XP_013848215.2 – laminin subunit alpha-4 in Sus scrofa

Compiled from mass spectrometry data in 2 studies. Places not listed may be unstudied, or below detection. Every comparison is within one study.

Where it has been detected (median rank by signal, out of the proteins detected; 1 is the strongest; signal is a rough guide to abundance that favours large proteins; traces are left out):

heart [#320 of 1300 (2 studies, 300 to 340)]
skeletal muscle (thigh) [#450 of 1700 (1 study)]
skeletal muscle (upper arm) [#700 of 1600 (1 study)]
skeletal muscle [#760 of 1800 (2 studies, 630 to 890)]